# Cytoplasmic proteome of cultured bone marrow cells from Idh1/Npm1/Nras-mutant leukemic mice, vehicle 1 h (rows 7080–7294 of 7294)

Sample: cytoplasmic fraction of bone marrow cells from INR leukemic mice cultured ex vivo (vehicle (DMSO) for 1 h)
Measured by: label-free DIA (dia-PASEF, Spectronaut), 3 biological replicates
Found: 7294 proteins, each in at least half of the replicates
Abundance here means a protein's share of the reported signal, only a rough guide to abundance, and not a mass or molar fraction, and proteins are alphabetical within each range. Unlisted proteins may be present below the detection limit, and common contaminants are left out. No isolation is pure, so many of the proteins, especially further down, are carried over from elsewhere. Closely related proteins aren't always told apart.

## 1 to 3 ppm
Alpha-actinin-3 (Actn3); Anoctamin-10 (Ano10): usual location: cell membrane; Lipid droplet-regulating VLDL assembly factor AUP1 (Aup1): usual location: endoplasmic reticulum and lipid droplet; Chromobox protein homolog 6 (Cbx6): usual location: nucleus and chromosome; T-complex protein 1 subunit zeta-2 (Cct6b): usual location: cytoplasm; Cyclin-dependent kinase inhibitor 3 (Cdkn3): usual location: cytoplasm and perinuclear region; Dynamin-1 (Dnm1): usual location: cell membrane and membrane; Endothelin-converting enzyme 1 (Ece1): usual location: cell membrane; Katanin-interacting protein (Katnip): usual location: cytoplasm and cytoskeleton; Leucine-rich repeat-containing protein 75A (Lrrc75a).
E3 ubiquitin-protein ligase MGRN1 (Mgrn1): usual location: early endosome and cytoplasm; Large ribosomal subunit protein uL30m (Mrpl30): usual location: mitochondrion; Small ribosomal subunit protein mS23 (Mrps23): usual location: mitochondrion; Neuron navigator 1 (Nav1): usual location: cytoplasm and cytoskeleton; NADH dehydrogenase [ubiquinone] 1 beta subcomplex subunit 7 (Ndufb7): usual location: mitochondrion; Receptor-transporting protein 4 (Rtp4): usual location: membrane and cytoplasm; Syntaxin-binding protein 4 (Stxbp4): usual location: cytoplasm; Trans-Golgi network integral membrane protein 1 (Tgoln1): usual location: cell membrane and Golgi; Zinc finger protein 672 (Znf672): usual location: nucleus.

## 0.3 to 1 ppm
Alpha/beta hydrolase domain-containing protein 17B (Abhd17b): usual location: cell membrane and recycling endosome membrane; Actin-binding LIM protein 1 (Ablim1): usual location: cytoplasm and cytoskeleton; Acyl-CoA dehydrogenase family member 11 (Acad11): usual location: peroxisome and mitochondrion; Prostatic acid phosphatase (Acp3): usual location: secreted and cell membrane; Disintegrin and metalloproteinase domain-containing protein 9 (Adam9): usual location: cell membrane; Adenylate cyclase type 7 (Adcy7): usual location: membrane; Arf-GAP with GTPase, ANK repeat and PH domain-containing protein 1 (Agap1): usual location: cytoplasm; Jouberin (Ahi1): usual location: cytoplasm and cytoskeleton; A-kinase anchor protein 1, mitochondrial (Akap1): usual location: mitochondrion and endoplasmic reticulum; A-kinase anchor protein 7 isoform gamma (Akap7): usual location: nucleus and cytoplasm; Alpha-ketoglutarate-dependent dioxygenase alkB homolog 7, mitochondrial (Alkbh7): usual location: mitochondrion; Amyloid beta precursor like protein 2 (Aplp2): usual location: cell membrane and nucleus; Rho GTPase-activating protein 39 (Arhgap39): usual location: nucleus; Armadillo repeat-containing X-linked protein 5 (Armcx5); Copper-transporting ATPase 1 (Atp7a): usual location: Golgi and cell membrane; Attractin-like protein 1 (Atrnl1): usual location: cell membrane; Ataxin-7-like protein 3 (Atxn7l3): usual location: nucleus; Arginine vasopressin-induced protein 1 (Avpi1); Baculoviral IAP repeat-containing protein 3 (Birc3): usual location: cytoplasm and nucleus; F-box/WD repeat-containing protein 1A (Btrc): usual location: cytoplasm and nucleus.
Voltage-dependent L-type calcium channel subunit beta-1 (Cacnb1): usual location: cell membrane and sarcolemma; Chromobox protein homolog 2 (Cbx2): usual location: nucleus and chromosome; Myeloid cell surface antigen CD33 (Cd33): usual location: cell membrane; Leukocyte antigen CD37 (Cd37): usual location: cell membrane; Tumor necrosis factor receptor superfamily member 5 (Cd40): usual location: cell membrane and secreted; M-phase inducer phosphatase 3 (Cdc25c): usual location: nucleus; Cell division cycle 7-related protein kinase (Cdc7): usual location: nucleus; Cyclin-dependent kinase 18 (Cdk18); Cyclin-dependent kinase 4 inhibitor B (Cdkn2b); Centromere protein H (Cenph): usual location: nucleus and chromosome; Centrosomal protein of 120 kDa (Cep120): usual location: cytoplasm and cytoskeleton; Centrosomal protein of 170 kDa protein B (Cep170b): usual location: cytoplasm and cytoskeleton; Centrosomal protein of 72 kDa (Cep72): usual location: cytoplasm and cytoskeleton; Ceramide synthase 5 (Cers5): usual location: endoplasmic reticulum; MICOS complex subunit Mic25 (Chchd6): usual location: mitochondrion; H(+)/Cl(-) exchange transporter 7 (Clcn7): usual location: lysosome; C-type lectin domain family 4 member E (Clec4e): usual location: cell membrane and cell projection; Circadian locomoter output cycles protein kaput (Clock): usual location: nucleus and cytoplasm; Cx9C motif-containing protein 4 (Cmc4): usual location: mitochondrion; Chemerin-like receptor 1 (Cmklr1): usual location: cell membrane.
Catechol O-methyltransferase domain-containing protein 1 (Comtd1): usual location: membrane; E3 ubiquitin-protein ligase COP1 (Cop1): usual location: nucleus and cytoplasm; Heme A synthase COX15 (Cox15): usual location: mitochondrion; Centrosomal P4.1-associated protein (Cpap): usual location: cytoplasm and cytoskeleton; Centrosome and spindle pole associated protein 1 (Cspp1): usual location: cytoplasm and cytoskeleton; NADH-cytochrome b5 reductase 1 (Cyb5r1): usual location: membrane; Probable ATP-dependent RNA helicase DDX28 (Ddx28): usual location: nucleus and mitochondrion; Death effector domain-containing protein (Dedd): usual location: cytoplasm and nucleus; Polyprenol dehydrogenase (Dhrsx): usual location: lipid droplet and secreted; DnaJ homolog subfamily B member 4 (Dnajb4): usual location: cytoplasm and cell membrane; Transcription factor E2F7 (E2f7): usual location: nucleus; ER degradation-enhancing alpha-mannosidase-like protein 2 (Edem2): usual location: endoplasmic reticulum; Endonuclease/exonuclease/phosphatase family domain-containing protein 1 (Eepd1); Very long chain fatty acid elongase 1 (Elovl1): usual location: endoplasmic reticulum; Ectonucleoside triphosphate diphosphohydrolase 7 (Entpd7): usual location: cytoplasmic vesicle membrane; Endosome-associated-trafficking regulator 1 (Entr1): usual location: cytoplasm and early endosome; N-acetyltransferase ESCO2 (Esco2): usual location: nucleus and chromosome; Fc receptor-like A (Fcrla): usual location: cytoplasm; Polypeptide N-acetylgalactosaminyltransferase 6 (Galnt6): usual location: Golgi; GAS2-like protein 1 (Gas2l1): usual location: cytoplasm and cytoskeleton.
N-acetyllactosaminide alpha-1,3-galactosyltransferase (Ggta1): usual location: Golgi; D-glucuronyl C5-epimerase (Glce): usual location: Golgi; Glutaredoxin-2, mitochondrial (Glrx2): usual location: mitochondrion and nucleus; Dihydroxyacetone phosphate acyltransferase (Gnpat): usual location: peroxisome; Golgi membrane protein 1 (Golm1): usual location: Golgi; RAB6-interacting golgin (Gorab): usual location: cytoplasm and Golgi; Glycerol-3-phosphate acyltransferase 4 (Gpat4): usual location: endoplasmic reticulum; G-protein coupled receptor-associated sorting protein 1 (Gprasp1): usual location: cytoplasm; GDNF-inducible zinc finger protein 1 (Gzf1): usual location: nucleus and cytoplasm; HMG box-containing protein 1 (Hbp1): usual location: nucleus; Inactive hydroxysteroid dehydrogenase-like protein 1 (Hsdl1): usual location: mitochondrion; Little elongation complex subunit 1 (Ice1): usual location: nucleus and cajal body; Interferon alpha/beta receptor 1 (Ifnar1): usual location: cell membrane and late endosome; Inversin (Invs): usual location: cytoplasm and cytoskeleton; Interferon regulatory factor 4 (Irf4): usual location: nucleus and cytoplasm; Inositol 1,4,5-trisphosphate-gated calcium channel ITPR3 (Itpr3): usual location: endoplasmic reticulum and cytoplasmic vesicle; BTB/POZ domain-containing adapter for CUL3-mediated RhoA degradation protein 1 (Kctd13): usual location: nucleus; Dyslexia-associated protein KIAA0319-like protein (Kiaa0319l): usual location: cytoplasmic granule membrane and Golgi; Kinesin-like protein KIF24 (Kif24): usual location: cytoplasm and cytoskeleton; Kelch-like protein 26 (Klhl26).
Killer cell lectin-like receptor 2 (Klra2): usual location: membrane; Histone-lysine N-methyltransferase 2A (Kmt2a): usual location: nucleus; Lysine-rich coiled-coil protein 1 (Krcc1); Kinectin (Ktn1): usual location: endoplasmic reticulum; Low-density lipoprotein receptor-related protein 6 (Lrp6): usual location: cell membrane and endoplasmic reticulum; Leucine-rich single-pass membrane protein 1 (Lsmem1): usual location: membrane; Transcription factor MafK (Mafk): usual location: nucleus; Microtubule-associated protein 1A (Map1a): usual location: cytoplasm and cytoskeleton; Mitogen-activated protein kinase kinase kinase kinase 3 (Map4k3); Malonyl-CoA-acyl carrier protein transacylase, mitochondrial (Mcat): usual location: mitochondrion; E3 ubiquitin-protein ligase Mdm2 (Mdm2): usual location: nucleus and nucleoplasm; Malonyl-CoA decarboxylase, mitochondrial (Mlycd): usual location: cytoplasm and mitochondrion; Mitochondrial pyruvate carrier 2 (Mpc2): usual location: mitochondrion; MAGUK p55 subfamily member 7 (Mpp7): usual location: membrane and lateral cell membrane; Large ribosomal subunit protein uL15m (Mrpl15): usual location: mitochondrion; Large ribosomal subunit protein bL20m (Mrpl20): usual location: mitochondrion; Large ribosomal subunit protein mL44 (Mrpl44): usual location: mitochondrion; Large ribosomal subunit protein uL29m (Mrpl47): usual location: mitochondrion; Large ribosomal subunit protein mL48 (Mrpl48): usual location: mitochondrion; Small ribosomal subunit protein bS21m (Mrps21): usual location: mitochondrion.
Small ribosomal subunit protein mS31 (Mrps31): usual location: mitochondrion; Small ribosomal subunit protein uS7m (Mrps7): usual location: mitochondrion; NADH-ubiquinone oxidoreductase chain 5 (Mtnd5): usual location: mitochondrion; NADH dehydrogenase [ubiquinone] 1 alpha subcomplex assembly factor 4 (Ndufaf4): usual location: mitochondrion and membrane; NADH dehydrogenase [ubiquinone] 1 beta subcomplex subunit 4 (Ndufb4): usual location: mitochondrion; Nuclear factor 1 A-type (Nfia): usual location: nucleus; NF-kappa-B inhibitor delta (Nfkbid): usual location: nucleus; Nucleolar protein 3 (Nol3): usual location: cytoplasm and mitochondrion; Neurogenic locus notch homolog protein 1 (Notch1): usual location: cell membrane and late endosome membrane; Protein NPAT (Npat): usual location: nucleus; Nephrocystin-1 (Nphp1): usual location: cell junction and adherens junction; Mitochondrial coenzyme A diphosphatase NUDT8 (Nudt8): usual location: mitochondrion; 2'-5'-oligoadenylate synthase 2 (Oas2): usual location: cytoplasm and perinuclear region; 2-oxoglutarate and iron-dependent oxygenase domain-containing protein 2 (Ogfod2); Palladin (Palld): usual location: cytoplasm and cytoskeleton; Polycomb group RING finger protein 2 (Pcgf2): usual location: nucleus; Peroxisomal membrane protein 11B (Pex11b): usual location: peroxisome; Peroxisomal biogenesis factor 3 (Pex3): usual location: peroxisome; Polyhomeotic-like protein 1 (Phc1): usual location: nucleus; PH domain leucine-rich repeat-containing protein phosphatase 1 (Phlpp1): usual location: cytoplasm and membrane.
E3 SUMO-protein ligase PIAS3 (Pias3): usual location: cytoplasm and nucleus; Piezo-type mechanosensitive ion channel component 1 (Piezo1): usual location: endoplasmic reticulum and cell membrane; Phosphatidylinositol 4-phosphate 5-kinase type-1 alpha (Pip5k1a): usual location: cell membrane and cytoplasm; Serine/threonine-protein kinase N3 (Pkn3): usual location: nucleus and cytoplasm; Plexin-C1 (Plxnc1): usual location: membrane; Pogo transposable element with KRAB domain (Pogk): usual location: nucleus; Protein O-glucosyltransferase 3 (Poglut3): usual location: endoplasmic reticulum; DNA-directed RNA polymerase III subunit RPC7 (Polr3g): usual location: nucleus and cytoplasm; Peroxisome proliferator-activated receptor gamma coactivator-related protein 1 (Pprc1): usual location: nucleus; Proline dehydrogenase 1, mitochondrial (Prodh): usual location: mitochondrion; Peroxiredoxin-like 2C (Prxl2c); Presenilin-2 (Psen2): usual location: endoplasmic reticulum and Golgi; Pentatricopeptide repeat-containing protein 2, mitochondrial (Ptcd2): usual location: mitochondrion; Pyrroline-5-carboxylate reductase 1, mitochondrial (Pycr1): usual location: mitochondrion; Ras-related protein Rab-23 (Rab23): usual location: cell membrane and cytoplasm; Ras-related protein Rab-37 (Rab37): usual location: cytoplasmic vesicle and cell projection; Rab-like protein 3 (Rabl3); Ral guanine nucleotide dissociation stimulator (Ralgds): usual location: cytoplasm and nucleus; Retinoic acid receptor gamma (Rarg): usual location: nucleus and cytoplasm; Retinol dehydrogenase 12 (Rdh12).
Stearoyl-CoA desaturase 2 (Scd2/Scd1/Scd3): usual location: endoplasmic reticulum and microsome membrane; Polycomb protein SCMH1 (Scmh1): usual location: nucleus; P-selectin glycoprotein ligand 1 (Selplg): usual location: cell membrane; Serine incorporator 1 (Serinc1): usual location: endoplasmic reticulum; Histone-lysine N-methyltransferase SETDB2 (Setdb2): usual location: nucleus and chromosome; SH3 domain-binding protein 4 (Sh3bp4): usual location: membrane and clathrin-coated pit; SUMO-interacting motif-containing protein 1 (Simc1): usual location: nucleus and pml body; Homeobox protein SIX1 (Six1): usual location: nucleus and cytoplasm; Equilibrative nucleoside transporter 3 (Slc29a3): usual location: lysosome and late endosome membrane; Y+L amino acid transporter 2 (Slc7a6): usual location: cell membrane; SRA stem-loop-interacting RNA-binding protein, mitochondrial (Slirp): usual location: mitochondrion and nucleus; Sarcolemmal membrane-associated protein (Slmap): usual location: cell membrane and sarcolemma; Sphingomyelin phosphodiesterase 4 (Smpd4): usual location: endoplasmic reticulum and Golgi; Sprouty-related, EVH1 domain-containing protein 1 (Spred1): usual location: cell membrane and membrane; Polyprenal reductase (Srd5a3): usual location: endoplasmic reticulum; StAR-related lipid transfer protein 3 (Stard3): usual location: late endosome membrane; Serine/threonine-protein kinase 16 (Stk16): usual location: cytoplasm and perinuclear region; SUN domain-containing protein 1 (Sun1): usual location: nucleus and cytoplasmic vesicle; Tapasin-related protein (Tapbpl): usual location: cell membrane and endoplasmic reticulum; Mitochondrial import inner membrane translocase subunit Tim17-B (Timm17b): usual location: mitochondrion.
Transmembrane protein 120A (Tmem120a): usual location: cell membrane and nucleus; Transmembrane protein 192 (Tmem192): usual location: lysosome and late endosome; Torsin-2A (Tor2a): usual location: endoplasmic reticulum; Triggering receptor expressed on myeloid cells 2 (Trem2): usual location: cell membrane and secreted; Tetraspanin-31 (Tspan31): usual location: membrane; Tetratricopeptide repeat protein 19, mitochondrial (Ttc19): usual location: mitochondrion; Tuftelin (Tuft1): usual location: secreted; Ubiquitin carboxyl-terminal hydrolase 33 (Usp33): usual location: cytoplasm and perinuclear region; WD repeat-containing protein 25 (Wdr25); WASP homolog-associated protein with actin, membranes and microtubules (Whamm): usual location: cytoplasm and endoplasmic reticulum; Protein wntless homolog (Wls): usual location: Golgi and cytoplasmic vesicle membrane; WD repeat and SOCS box-containing protein 1 (Wsb1); X-box-binding protein 1 (Xbp1): usual location: endoplasmic reticulum and nucleus; YY1-associated factor 2 (Yaf2): usual location: nucleus; Zinc finger protein 3 (Zfp3): usual location: nucleus; Zinc finger protein 22 (Znf22): usual location: nucleus; Zinc finger protein 280D (Znf280d): usual location: nucleus; Zinc finger protein 346 (Znf346): usual location: nucleus and nucleolus; Zinc finger protein 629 (Znf629): usual location: nucleus; Zinc finger protein 652 (Znf652): usual location: nucleus.

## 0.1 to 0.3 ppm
Angiopoietin-related protein 2 (Angptl2): usual location: secreted; Ataxin-7 (Atxn7): usual location: nucleus and nucleolus; Bcl-2-like protein 11 (Bcl2l11): usual location: membrane and mitochondrion; Guided entry of tail-anchored proteins factor CAMLG (Camlg): usual location: endoplasmic reticulum; Atypical kinase COQ8B, mitochondrial (Coq8b): usual location: mitochondrion and cytoplasm; Dehydrogenase/reductase SDR family member 13 (Dhrs13): usual location: secreted; Eukaryotic translation initiation factor 5A-2 (Eif5a2): usual location: cytoplasm and nucleus; N-acetylglucosamine-1-phosphotransferase subunit gamma (Gnptg): usual location: secreted and Golgi; GRAM domain-containing protein 4 (Gramd4): usual location: mitochondrion and endoplasmic reticulum; Inositol 1,4,5-trisphosphate receptor-interacting protein (Itprip): usual location: cell membrane and nucleus; SOSS complex subunit B2 (Nabp1): usual location: nucleus; Dicarboxylate carrier UCP2 (Ucp2): usual location: mitochondrion; Vimentin-type intermediate filament-associated coiled-coil protein (Vmac): usual location: cytoplasm; Tyrosine--tRNA ligase, mitochondrial (Yars2): usual location: mitochondrion.

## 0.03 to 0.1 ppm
Membrane protein FAM174A (Fam174a): usual location: membrane; ER lumen protein-retaining receptor 2 (Kdelr2): usual location: endoplasmic reticulum and Golgi.